PC 20:3_20:4

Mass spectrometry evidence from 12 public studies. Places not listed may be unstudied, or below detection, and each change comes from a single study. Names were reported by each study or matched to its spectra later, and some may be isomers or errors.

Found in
- blood plasma (Homo sapiens)  3 studies
- 1771 cells (Canis lupus familiaris)  1 study
- Abram cells (Canis lupus familiaris)  1 study
- Angus cells (Canis lupus familiaris)  1 study
- Bliley cells (Canis lupus familiaris)  1 study
- C2 cells (Canis lupus familiaris)  1 study
- CML10C2 cells (Canis lupus familiaris)  1 study
- CML6M cells (Canis lupus familiaris)  1 study
- CMT12 cells (Canis lupus familiaris)  1 study
- CMT27 cells (Canis lupus familiaris)  1 study
- CTAC cells (Canis lupus familiaris)  1 study
- Cindy-HSA cells (Canis lupus familiaris)  1 study
- D17 cells (Canis lupus familiaris)  1 study
- DH82 cells (Canis lupus familiaris)  1 study
- Den-HSA cells (Canis lupus familiaris)  1 study
- Gracie cells (Canis lupus familiaris)  1 study
- HMPOS cells (Canis lupus familiaris)  1 study
- Jones cells (Canis lupus familiaris)  1 study
- Kinsey cells (Canis lupus familiaris)  1 study
- McKinley cells (Canis lupus familiaris)  1 study
- Moresco cells (Canis lupus familiaris)  1 study
- Nike cells (Canis lupus familiaris)  1 study
- OS24 cells (Canis lupus familiaris)  1 study
- OSA8 cells (Canis lupus familiaris)  1 study
- PARKS cells (Canis lupus familiaris)  1 study
- SB cells (Canis lupus familiaris)  1 study
- STSA-1 cells (Canis lupus familiaris)  1 study
- Tyler1 cells (Canis lupus familiaris)  1 study
- Yamane cells (Canis lupus familiaris)  1 study
- dedifferentiated liposarcoma cells (Homo sapiens)  1 study
- subcutaneous adipose tissue (Homo sapiens)  1 study
- visceral adipose tissue (Homo sapiens)  1 study
- superior frontal grey matter (Homo sapiens)  1 study
- superior parietal grey matter (Homo sapiens)  1 study
- aortic valve (Homo sapiens)  1 study
- MIA PaCa-2 cells (Homo sapiens)  1 study
- liver (Mus musculus)  1 study
- blood plasma (Mus musculus)  1 study
- bone marrow-derived macrophages (Mus musculus)  1 study

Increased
- high-fat diet for 10 weeks vs chow diet, both in adult mice, in blood plasma of male C57BL/6 mice: 4.5× (n=10)
- hippuric acid pre-treatment vs none, both stimulated with LPS plus IFNγ, in bone marrow-derived macrophages from mice: 1.5× (n=4)

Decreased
- LPS plus IFNγ vs untreated, in bone marrow-derived macrophages from mice: 6.3× (n=4)